Title: Amine oxidase [flavin-containing] A (Maoa) in Mus musculus (entries 1 to 225 of 451)

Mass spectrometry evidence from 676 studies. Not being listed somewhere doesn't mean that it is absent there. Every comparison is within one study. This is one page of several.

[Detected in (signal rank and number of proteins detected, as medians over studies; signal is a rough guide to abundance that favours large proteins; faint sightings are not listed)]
  small intestine epithelium: #32 of 4200 (2 studies, 17 to 47)
  intestinal epithelial cells: #44 of 7300 (1 study)
  colon epithelial cells: #45 of 4700 (5 studies, 20 to 760)
  Y1 cells: #46 of 3400 (1 study)
  proximal colon: #66 of 5900 (1 study)
  colon epithelium (Mus musculus with Citrobacter rodentium): #75 of 6300 (1 study)
  distal colon: #75 of 6000 (1 study)
  small intestine: #71 of 5200 (3 studies, 70 to 160)
  large intestine: #91 of 7300 (1 study)
  jejunum: #78 of 4500 (4 studies, 72 to 420)
  brain endothelial cells: #71 of 3100 (7 studies, 30 to 190)
  cecum: #96 of 4200 (1 study)
  intestinal villus: #49 of 1000 (1 study)
  astrocytes: #150 of 6800 (2 studies, 92 to 210)
  colon enterocytes: #83 of 1500 (1 study)
  C2C12 cells: #180 of 6100 (2 studies, 69 to 290)
  lymph node fibroblastic reticular cells: #130 of 2800 (1 study)
  intestine: #200 of 6000 (4 studies, 150 to 2600)
  ileum: #120 of 1600 (3 studies, 97 to 260)
  colon absorptive progenitor cells: #120 of 1600 (1 study)
  feces (microbial community with Mus musculus): #70 of 500 (4 studies, 38 to 140)
  reprogrammed hepatocytes: #220 of 3800 (1 study)
  pulmonary artery smooth muscle cells: #170 of 2200 (1 study)
  cerebral microvessels: #170 of 2300 (1 study)
  forebrain: #310 of 7600 (1 study)
  intestinal organoids: #250 of 4600 (3 studies, 180 to 820)
  colon: #250 of 3300 (12 studies, middle half 190 to 290)
  AML12 cells: #290 of 4100 (3 studies, 270 to 520)
  gonadal white adipocytes: #410 of 7600 (1 study)
  hepatoma cells: #450 of 8600 (1 study)
  dorsal root ganglion: #480 of 7900 (3 studies, 280 to 860)
  colon crypt stem cells: #230 of 1600 (1 study)
  lung endothelial cells: #180 of 900 (1 study)
  EpH4 cells: #270 of 1800 (1 study)
  cortical astrocytes: #410 of 3900 (2 studies, 100 to 720)
  colon (Mus musculus with Citrobacter rodentium): #460 of 4700 (1 study)
  superior mesenteric artery: #340 of 2400 (1 study)
  dorsal root ganglion macrophages: #300 of 1900 (1 study)
  hepatocytes: #560 of 6600 (3 studies, 410 to 710)
  calvarial osteoblasts: #480 of 4800 (1 study)
  colon secretory progenitor cells: #250 of 1100 (1 study)
  GT1-7 cells: #450 of 3700 (1 study)
  KP-1 cells: #450 of 3600 (1 study)
  KPK cells: #460 of 3700 (1 study)
  colonic mucus: #300 of 1500 (1 study)
  thoracic aorta: #680 of 7900 (1 study)
  type II pneumocytes: #310 of 1600 (1 study)
  ileum (Mus musculus with Schistosoma mansoni): #260 of 1100 (1 study)
  N9 microglia: #640 of 6300 (1 study)
  alveolar type 2 cells: #500 of 3700 (1 study)
  middle cerebral artery: #270 of 1100 (1 study)
  ventral tegmental area: #470 of 3200 (1 study)
  brainstem: #590 of 5000 (2 studies, 540 to 640)
  aortic root: #410 of 2400 (1 study)
  feces: #200 of 560 (2 studies, 93 to 310)
  MEF cells: #610 of 5100 (1 study)
  hypothalamus: #540 of 3900 (9 studies, middle half 510 to 640)
  pancreatic cancer cells: #740 of 7100 (1 study)
  bEnd.3 cells: #640 of 5300 (2 studies, 430 to 850)
  cardiac endothelial cells: #420 of 2100 (1 study)
  thalamus: #670 of 5200 (2 studies, 630 to 700)
  tenocytes: #740 of 6200 (1 study)
  small mesenteric artery: #310 of 1100 (1 study)
  sciatic nerve: #760 of 6400 (5 studies, 650 to 1300)
  intestinal crypts: #590 of 3800 (2 studies, 250 to 920)
  hippocampal neurons: #830 of 7300 (2 studies, 720 to 940)
  B16-F10 cells: #840 of 7400 (1 study)
  spinal cord stem cell cultures: #680 of 4900 (1 study)
  embryo head: #840 of 7400 (1 study)
  adipose tissue: #800 of 6500 (1 study)
  muscle stem cells: #760 of 5900 (2 studies, 710 to 810)
  cortical cultures (Mus musculus with Human alphaherpesvirus 1): #640 of 4100 (1 study)
  intestinal dendritic cells: #240 of 580 (1 study)
  embryonic fibroblasts: #710 of 5000 (25 studies, middle half 440 to 1200)
  E0771 cells: #790 of 6000 (1 study)
  prefrontal cortex: #760 of 5600 (4 studies, 470 to 1100)
  intestinal crypt (Paneth cell-enriched): #320 of 1000 (1 study)
  C2C12 myotubes: #620 of 3700 (4 studies, 280 to 1600)
  gonadal adipose tissue: #830 of 6400 (1 study)
  subcutaneous white adipose tissue: #840 of 6100 (3 studies, 780 to 1300)
  lung neutrophils: #670 of 3800 (1 study)
  cultured hippocampal neurons: #730 of 4400 (1 study)
  cortical cultures: #720 of 4200 (1 study)
  lung: #780 of 5000 (21 studies, middle half 530 to 1100)
  CLU177 cells: #710 of 4100 (1 study)
  iKras PDAC cells: #790 of 5100 (1 study)
  fibroblasts: #890 of 6400 (2 studies, 720 to 1100)
  brain: #790 of 5000 (44 studies, middle half 650 to 1100)
  epididymal white adipose tissue: #840 of 5500 (4 studies, 740 to 1400)
  alveolar macrophages: #730 of 4000 (1 study)
  cortex: #670 of 3400 (4 studies, 350 to 1500)
  intestinal smooth muscle: #360 of 960 (1 study)
  small cell lung cancer cells: #890 of 5700 (1 study)
  Hepa 1-6 cells: #920 of 6100 (2 studies, 210 to 1600)
  spinal cord: #670 of 3300 (5 studies, 430 to 1800)
  cancer-associated fibroblasts: #880 of 5500 (1 study)
  ovary: #990 of 6900 (2 studies, 520 to 1500)
  corpus callosum: #860 of 5100 (2 studies, 640 to 1100)
  intestinal juice: #230 of 360 (1 study)
  spinal cord neural stem cells: #920 of 5400 (1 study)
  hippocampus: #820 of 4300 (41 studies, middle half 710 to 1000)
  stomach: #1100 of 7700 (3 studies, 910 to 1700)
  gonadal white adipose tissue: #420 of 1000 (1 study)
  liver-recruited macrophages: #890 of 4600 (1 study)
  cardiac outflow tract: #1000 of 6200 (1 study)
  BV-2 cells: #1000 of 6000 (5 studies, 770 to 2600)
  glomeruli: #1300 of 9700 (1 study)
  mixed forebrain culture: #780 of 3300 (1 study)
  primary neurons: #1300 of 9200 (1 study)
  kidney tubules: #1100 of 6100 (2 studies, 870 to 1300)
  pancreatic islets: #1100 of 5900 (5 studies, 610 to 1600)
  RIL-175 cells: #610 of 1900 (1 study)
  paw skin: #1200 of 6900 (2 studies, 1100 to 1300)
  suprachiasmatic nucleus: #550 of 1500 (1 study)
  cortico-hippocampal neurons: #880 of 3800 (1 study)
  cerebellum: #890 of 3600 (11 studies, middle half 660 to 1100)
  cerebral cortex: #1000 of 4500 (15 studies, middle half 760 to 1300)
  striatum: #1100 of 5400 (8 studies, middle half 780 to 1700)
  circle of Willis: #940 of 4000 (1 study)
  medial prefrontal cortex: #730 of 2400 (1 study)
  IMG microglial cells: #1400 of 7700 (2 studies, 860 to 1800)
  ventral mesencephalon: #590 of 1500 (1 study)
  podocytes: #1100 of 5500 (2 studies, 1100 to 1200)
  skin fibroblasts: #1100 of 5400 (1 study)
  LM3 cells: #1200 of 5800 (1 study)
  pluripotent stem cells: #1300 of 7000 (1 study)
  pancreas: #1100 of 4800 (4 studies, 600 to 1400)
  pericytes: #1100 of 5000 (1 study)
  cortical GFP-negative cells: #1000 of 3900 (2 studies, 680 to 1300)
  NCU10K cells: #970 of 3600 (1 study)
  medial forebrain bundle: #620 of 1500 (1 study)
  brown adipose tissue: #1100 of 4300 (11 studies, middle half 1000 to 1400)
  subcutaneous adipose tissue: #1300 of 6200 (2 studies, 1100 to 1500)
  aorta: #1000 of 3600 (5 studies, 890 to 2000)
  skeletal muscle endothelial cells: #480 of 810 (1 study)
  neural retina: #1300 of 6200 (2 studies, 1200 to 1500)
  visceral adipose tissue: #1400 of 6300 (2 studies, 960 to 1800)
  lung fibroblasts: #1500 of 7100 (1 study)
  B16 cells: #1300 of 5600 (1 study)
  microglia: #1300 of 5600 (10 studies, middle half 1300 to 1600)
  right atrium: #1300 of 5500 (2 studies, 980 to 1600)
  colon tuft cells: #500 of 830 (1 study)
  hippocampal graft (Homo sapiens with Mus musculus): #1500 of 7600 (1 study)
  peritoneal macrophages: #1500 of 6800 (1 study)
  bone marrow-derived dendritic cells: #890 of 2600 (1 study)
  olfactory bulb: #1000 of 3200 (2 studies, 570 to 1400)
  forebrain excitatory neurons: #1200 of 4700 (1 study)
  pancreatic cancer organoids: #1300 of 5100 (1 study)
  NSC-34 cells: #1400 of 6300 (1 study)
  nucleus accumbens: #740 of 1700 (4 studies, 660 to 1500)
  hippocampal slice culture: #760 of 1800 (1 study)
  bone marrow-derived macrophages (Mus musculus with Mycobacterium avium): #840 of 2100 (1 study)
  primary myoblasts: #1300 of 5000 (2 studies, 1200 to 1400)
  gastrocnemius muscle: #1100 of 3800 (4 studies, 900 to 1700)
  left atrium: #1300 of 5300 (2 studies, 940 to 1800)
  kidney: #1300 of 5200 (24 studies, middle half 1000 to 1600)
  retinal progenitor cells: #1300 of 4700 (1 study)
  somites: #1700 of 7500 (1 study)
  bone marrow-derived dendritic cells (Mus musculus with Murine coronavirus): #970 of 2600 (1 study)
  MPC3 cells: #980 of 2500 (1 study)
  Paneth cells: #1300 of 4600 (1 study)
  aortic arch: #860 of 1900 (2 studies, 700 to 1000)
  anterior presomitic mesoderm: #1700 of 7500 (1 study)
  MIN6 cells: #1500 of 5600 (2 studies, 1200 to 1800)
  dentate gyrus: #1200 of 3800 (2 studies, 1000 to 1400)
  glomerular endothelial cells: #1300 of 4000 (1 study)
  sperm: #1300 of 4200 (3 studies, 1200 to 1500)
  granulosa cells: #1100 of 3200 (1 study)
  neural stem cells: #1200 of 3600 (4 studies, 160 to 2200)
  NIH-3T3 cells: #1500 of 5300 (6 studies, 550 to 3200)
  lung adenocarcinoma cells: #1500 of 5500 (1 study)
  inhibitory forebrain neurons: #1300 of 3800 (1 study)
  TtT/GF cells: #940 of 2000 (1 study)
  cortical neurons (Mus musculus with West Nile virus): #1500 of 4800 (1 study)
  retina: #1500 of 4800 (7 studies, 930 to 2200)
  neuroblastoma tumor: #1900 of 8200 (2 studies, 920 to 3000)
  Pfa1 cells: #1400 of 4100 (1 study)
  cultured microglia: #1800 of 7000 (1 study)
  caudate putamen: #830 of 1500 (1 study)
  gastric epithelial cells: #1400 of 4400 (1 study)
  muscle satellite cells: #1200 of 2700 (1 study)
  Pfa1 embryonic fibroblasts: #1200 of 2800 (1 study)
  cortical neurons: #1600 of 5200 (8 studies, middle half 1500 to 1600)
  mini-oocytes: #1800 of 6000 (1 study)
  kidney glomerulus: #2100 of 8800 (1 study)
  3T3-L1 adipocytes: #1200 of 3000 (1 study)
  skin: #1200 of 2600 (3 studies, 1100 to 1500)
  dentate gyrus granule cell layer: #1400 of 3700 (1 study)
  hippocampal CA pyramidal cell layer: #1400 of 3800 (1 study)
  posterior presomitic mesoderm: #2000 of 7400 (1 study)
  muscle: #1400 of 3500 (2 studies, 1100 to 1700)
  LLC cells: #1800 of 5500 (1 study)
  liver: #1700 of 5100 (79 studies, middle half 1200 to 2200)
  mIMCD-3 cells: #1700 of 5100 (2 studies, 1300 to 2000)
  spleen: #2100 of 7500 (9 studies, middle half 1500 to 2600)
  Paneth cells (Mus musculus with Salmonella enterica): #1600 of 4600 (1 study)
  head: #1800 of 5800 (1 study)
  back skin dermis: #1100 of 1900 (1 study)
  trachea: #880 of 1300 (1 study)
  skeletal muscle: #1500 of 3700 (10 studies, middle half 1300 to 2300)
  gastruloids: #1800 of 5000 (1 study)
  soleus muscle: #1800 of 5000 (3 studies, 1500 to 2400)
  pancreatic epithelial cells: #1800 of 5400 (1 study)
  heart: #1800 of 4700 (15 studies, middle half 1500 to 2300)
  thymus: #2300 of 7800 (3 studies, 2300 to 3400)
  cardiomyocytes: #2000 of 5800 (2 studies, 1700 to 2200)
  tendon: #1600 of 3600 (1 study)
  left ventricle: #1800 of 4800 (3 studies, 910 to 2200)
  Purkinje cells: #1300 of 2600 (1 study)
  mast cells: #2100 of 6600 (1 study)
  motor cortex: #1200 of 2100 (1 study)
  ML-1 cells: #2200 of 7000 (1 study)
  lung tumor-derived cells: #1200 of 2000 (1 study)
  heart left ventricle: #2000 of 5100 (2 studies)
  quadriceps muscle: #1800 of 4200 (2 studies, 1700 to 1900)
  embryonic stem cells: #2000 of 5000 (24 studies, middle half 1400 to 2400)
  embryonic cerebral cortex: #2200 of 6200 (2 studies, 1500 to 2900)
  ear dermis: #1200 of 2000 (1 study)
  nucleus pulposus: #1800 of 4300 (1 study)
  lung tumor: #2000 of 5000 (2 studies, 870 to 3100)
  spermatogonia: #2400 of 7300 (1 study)
  glomerulus: #1800 of 4200 (3 studies, 1000 to 3200)
  forepaw: #1700 of 3500 (1 study)
  mesangial cells: #1700 of 3500 (1 study)
  back skin: #1700 of 3600 (1 study)